== cusS – Sensor histidine kinase CusS in Escherichia coli ==

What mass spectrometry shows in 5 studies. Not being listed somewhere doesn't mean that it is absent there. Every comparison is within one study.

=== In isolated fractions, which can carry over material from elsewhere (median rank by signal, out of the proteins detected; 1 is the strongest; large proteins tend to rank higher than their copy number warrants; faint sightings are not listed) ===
cultured cells, protein aggregates | #230 of 2400 (1 study)
cultured cells, membrane vesicles, gradient fraction 4 | #510 of 2000 (1 study)
cultured cells, membrane vesicles, gradient fraction 5 | #590 of 2000 (1 study)

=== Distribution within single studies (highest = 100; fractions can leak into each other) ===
fractions of cultured cells: membrane vesicles, gradient fraction 4 100, membrane vesicles, gradient fraction 3 86, membrane vesicles, gradient fraction 5 76, membrane vesicles, gradient fraction 2 62, down to membrane vesicles 32

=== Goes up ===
nitroxoline-resistant mutant M7 vs wild type, in Escherichia coli ATCC 25922 grown to early stationary phase in Mueller-Hinton broth: 2-fold (n=4)

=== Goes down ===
editing-deficient IleRS vs wild-type IleRS, both with clpB deletion and norvaline added, in Escherichia coli K-12 cells: 2-fold (n=4)
norvaline added vs no addition, editing-deficient IleRS, in Escherichia coli K-12 cells: 1.8-fold (n=4)
aerobic vs anaerobic growth, wild type, in uropathogenic Escherichia coli CFT073 cells grown in MOPS glucose minimal medium: 5.5-fold (n=3)
aerobic vs anaerobic growth, wild type, in Escherichia coli K-12 MG1655 cells grown in MOPS glucose minimal medium: 3.2-fold (n=3)
glucose plus casamino acids vs glucose only, argR deletion, in Escherichia coli BW25113 cells grown in M9 minimal medium: quantified only in argR glucose (n=3)